## alh-11, ALdehyde deHydrogenase, Caenorhabditis elegans

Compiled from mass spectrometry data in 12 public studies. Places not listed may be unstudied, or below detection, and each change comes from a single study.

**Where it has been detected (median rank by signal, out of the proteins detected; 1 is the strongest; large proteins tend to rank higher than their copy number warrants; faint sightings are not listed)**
- whole organism [no. 2500 of 5100 (3 studies, 2200 to 3500)]
- whole animal [no. 2100 of 3600 (2 studies, 1500 to 2700)]
- whole body [no. 2800 of 5100 (3 studies, 2000 to 3400)]
- young adult [no. 3300 of 5200 (2 studies)]

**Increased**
- added Sip1 vs no added chaperone — insoluble fraction of lysate from non-synchronized hsp-17 deletion Caenorhabditis elegans heated at 37 °C — 2.2-fold (n=4)

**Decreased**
- UV-B (60 mJ/cm2, 6 h) vs mock treatment — whole L1 larvae of Caenorhabditis elegans (wild type N2) — 1.6-fold (n=5)